== Mat1a – S-adenosylmethionine synthase isoform type-1 in Rattus norvegicus ==

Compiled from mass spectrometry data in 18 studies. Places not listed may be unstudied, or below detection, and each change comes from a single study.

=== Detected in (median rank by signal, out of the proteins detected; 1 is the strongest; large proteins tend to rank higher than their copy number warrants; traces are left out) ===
* liver; no. 97 of 3000 (14 studies, middle half 72 to 120)
* primary hepatocytes; no. 160 of 2200 (1 study)
* INS-1E cells; no. 1200 of 10000 (1 study)
* lung; no. 2800 of 6400 (2 studies, 1800 to 3700)

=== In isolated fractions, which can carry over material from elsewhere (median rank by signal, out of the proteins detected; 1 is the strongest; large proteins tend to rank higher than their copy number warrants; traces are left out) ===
* primary hepatocytes, culture medium; no. 95 of 720 (1 study)
* INS-1E cells, cytoplasm; no. 590 of 6800 (1 study)
* liver, microsomes; no. 710 of 5400 (1 study)

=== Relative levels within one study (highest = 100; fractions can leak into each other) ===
* liver 100, testis 5, lung 2
* fractions of INS-1E cells: cytoplasm 100, whole 32, nucleus 1, membranes 1

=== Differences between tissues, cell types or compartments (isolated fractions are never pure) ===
* brain vs liver, in Rattus norvegicus: quantified only in liver (n=3)
* cytoplasm vs total lysate, in Rattus norvegicus INS-1E cells: 2.3x higher (n=3)
* membrane fraction vs total lysate, in Rattus norvegicus INS-1E cells: 30x lower (n=3)
* nucleus vs total lysate, in Rattus norvegicus INS-1E cells: 25x lower (n=3)
* kidney vs liver, in Rattus norvegicus: quantified only in liver (n=3)
* liver vs brain, in Rattus norvegicus: quantified only in liver (n=8, technical repeats)
* testis vs liver, both fresh frozen, in Rattus norvegicus: quantified only in liver frozen (n=4)
* testis vs liver, in Rattus norvegicus: quantified only in liver (n=3)